## Ccny, Cyclin Y, Rattus norvegicus

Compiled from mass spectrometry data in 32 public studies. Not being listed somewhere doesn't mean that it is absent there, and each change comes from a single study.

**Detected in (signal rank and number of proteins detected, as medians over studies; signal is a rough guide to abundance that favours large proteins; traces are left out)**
- nucleus accumbens [no. 1500 of 5900 (2 studies, 1300 to 1700)]
- cerebral cortex [no. 1400 of 3900 (1 study)]
- hippocampus [no. 1800 of 4800 (7 studies, 1500 to 2500)]
- neocortex [no. 1500 of 3300 (1 study)]
- cerebellum molecular layer [no. 2100 of 5100 (1 study)]
- cerebellar white matter [no. 2100 of 4900 (1 study)]
- lung [no. 2700 of 7600 (2 studies)]
- spinal cord [no. 2500 of 6700 (2 studies, 2100 to 2900)]
- frontal cortex [no. 2400 of 5800 (2 studies, 1900 to 2900)]
- brain [no. 1900 of 3300 (3 studies, 1800 to 2100)]
- neurointermediate lobe of pituitary [no. 2900 of 7400 (2 studies, 2000 to 3900)]
- glomerulus [no. 2700 of 6200 (1 study)]
- kidney [no. 2900 of 7300 (3 studies, 2500 to 4700)]
- right atrium [no. 2800 of 5700 (1 study)]
- left ventricle [no. 2700 of 5400 (1 study)]
- left atrium [no. 2800 of 5600 (1 study)]
- kidney tubules [no. 3000 of 5900 (1 study)]
- INS-1E cells [no. 4100 of 10000 (1 study)]
- medial amygdala [no. 2800 of 4500 (1 study)]
- cortical neurons [no. 2900 of 4700 (1 study)]
- bone marrow mesenchymal stromal cells [no. 3800 of 7300 (1 study)]
- medial prefrontal cortex [no. 3000 of 4500 (1 study)]
- right ventricle [no. 3300 of 5300 (1 study)]
- liver [no. 3600 of 5900 (2 studies, 3100 to 4000)]
- heart [no. 4200 of 6400 (3 studies, 3000 to 4300)]

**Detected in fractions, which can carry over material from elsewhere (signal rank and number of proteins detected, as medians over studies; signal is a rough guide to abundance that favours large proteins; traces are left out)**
- INS-1E cells, nucleus [no. 2400 of 9300 (1 study)]

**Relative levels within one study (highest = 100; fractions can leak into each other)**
- fractions of INS-1E cells: nucleus 100, membranes 62, whole 40, cytoplasm 13

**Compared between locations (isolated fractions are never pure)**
- Rattus norvegicus brain; synaptic vesicle fraction vs synaptosome fraction: 2.7× lower (n=3)
- Rattus norvegicus INS-1E cells; cytoplasm vs total lysate: 3.8× lower (n=3)
- Rattus norvegicus INS-1E cells; nucleus vs total lysate: 2.2× higher (n=3)